Title: Danio rerio gnb5b (Guanine nucleotide-binding protein subunit beta-5b)

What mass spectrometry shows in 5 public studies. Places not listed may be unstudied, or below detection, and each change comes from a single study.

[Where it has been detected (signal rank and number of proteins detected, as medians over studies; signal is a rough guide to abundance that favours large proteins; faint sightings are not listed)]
* retina; rank 94 of 1300 (1 study)
* atrium; rank 620 of 5300 (1 study)
* eye; rank 480 of 2700 (1 study)
* larva; rank 1200 of 3500 (2 studies, 590 to 1800)
* ventricle; rank 2600 of 5000 (1 study)

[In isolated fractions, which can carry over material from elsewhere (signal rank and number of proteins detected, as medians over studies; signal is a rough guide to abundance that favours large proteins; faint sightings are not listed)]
* retina photoreceptors, outer segments; rank 65 of 1000 (1 study)

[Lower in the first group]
* bbs1 knockout vs wild type, in whole eyes of adult zebrafish: 3.7-fold (n=4)